## NIPSNAP2 – NIPSNAP domain-containing protein in Gallus gallus [F1NZ68]

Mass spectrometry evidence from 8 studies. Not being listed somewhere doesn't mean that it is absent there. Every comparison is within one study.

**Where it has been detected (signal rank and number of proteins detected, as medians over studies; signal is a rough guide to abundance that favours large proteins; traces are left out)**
- brain  no. 550 of 6300 (1 study)
- chondrogenic micromass culture  no. 640 of 5900 (1 study)
- liver  no. 920 of 5300 (1 study)
- DT40 cells  no. 1100 of 4100 (1 study)
- midbrain  no. 1400 of 5800 (1 study)
- bursa of Fabricius (Gallus gallus with Reticuloendotheliosis virus)  no. 2700 of 5600 (1 study)

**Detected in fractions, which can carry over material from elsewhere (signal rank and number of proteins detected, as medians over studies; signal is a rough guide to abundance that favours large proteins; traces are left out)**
- pectoralis major muscle, sarcoplasmic reticulum  no. 290 of 1700 (1 study)

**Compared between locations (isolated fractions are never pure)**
- Gallus gallus embryo cells; migrasomes (trypsin) vs cell body: 2.1x higher (n=2)